== GRIP domain-containing protein (GCC1), Gallus gallus ==

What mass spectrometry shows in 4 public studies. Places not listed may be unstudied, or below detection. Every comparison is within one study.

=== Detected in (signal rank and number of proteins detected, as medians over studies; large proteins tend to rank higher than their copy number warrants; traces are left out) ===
  DT40 cells	#3300 of 6100 (1 study)

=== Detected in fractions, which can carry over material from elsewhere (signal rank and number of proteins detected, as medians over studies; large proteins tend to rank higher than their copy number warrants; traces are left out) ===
  DT40 cells, chromatin	#850 of 3800 (1 study)

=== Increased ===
  chondrogenic micromass cultures from chicken embryonic limb bud chondroprogenitor cells | day 15 vs day 1 of chondrogenic culture | 2.4-fold (n=3)

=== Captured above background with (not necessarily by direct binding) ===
  pull-downs of centriolar satellites from sucrose gradient fractions of chicken DT40 cells expressing PCM1-GFP | anti-GFP pull-down of PCM1-GFP vs IgG control pull-down | quantified only in anti-GFP PCM1 (n=5)

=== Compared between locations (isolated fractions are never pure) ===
  Gallus gallus embryo cells | migrasomes (trypsin) vs cell body | 1.7-fold lower (n=2)